**Metabolite changes in mouse microglia lacking the complex III subunit RISP**

Adult mice carrying a tamoxifen-inducible, microglia-targeted Cre were given tamoxifen for three weeks to delete RISP (Uqcrfs1), an essential subunit of mitochondrial respiratory chain complex III. Knockout mice (both alleles floxed) were compared with heterozygous littermate-type controls treated the same way. At one year of age, microglia were sorted by their fluorescent reporters and analysed for small polar metabolites. Without a functional complex III, electrons from NADH cannot pass down the respiratory chain, so oxidative phosphorylation stops and cells must rely on glycolysis.

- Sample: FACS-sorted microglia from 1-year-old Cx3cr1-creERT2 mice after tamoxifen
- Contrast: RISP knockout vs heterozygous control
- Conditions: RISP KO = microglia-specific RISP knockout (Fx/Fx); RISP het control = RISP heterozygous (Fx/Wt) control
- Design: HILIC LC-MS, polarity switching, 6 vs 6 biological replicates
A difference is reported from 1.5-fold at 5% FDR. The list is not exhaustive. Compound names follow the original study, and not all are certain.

Of 152 compounds compared, 2 were higher and 1 lower in “RISP KO” than in “RISP het control”.

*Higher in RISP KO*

| Metabolite | Fold | Same direction in | q |
| --- | --- | --- | --- |
| NADH | 15× | 5/5 | 0.03 |
| 2-Hydroxyglutaric acid | 4.9× | 6/6 | 0.03 |

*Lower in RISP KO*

| Name | Fold | Same direction in | q |
| --- | --- | --- | --- |
| ATP or dGTP | 14× | 6/6 | 0.02 |

The changes seen fit a respiratory chain block: NADH accumulates because complex I can no longer reoxidize it, and 2-hydroxyglutarate rises, as is typical of the reductive stress that follows respiratory chain failure. The signal assigned to ATP (not separable from dGTP here) falls sharply, consistent with lost mitochondrial ATP production. The method does not separate the D and L forms of 2-hydroxyglutarate.